**Chlorocebus sabaeus FXN Frataxin**

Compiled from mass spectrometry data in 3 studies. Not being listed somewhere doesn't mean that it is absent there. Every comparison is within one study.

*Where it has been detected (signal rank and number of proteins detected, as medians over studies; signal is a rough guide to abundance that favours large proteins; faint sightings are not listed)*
• Vero E6 cells (Chlorocebus sabaeus with Severe acute respiratory syndrome coronavirus 2): #3100 of 5200 (2 studies, 2200 to 4000)
• COS-7 cells: #3900 of 7900 (1 study)
• Vero E6 cells: #4200 of 6100 (1 study)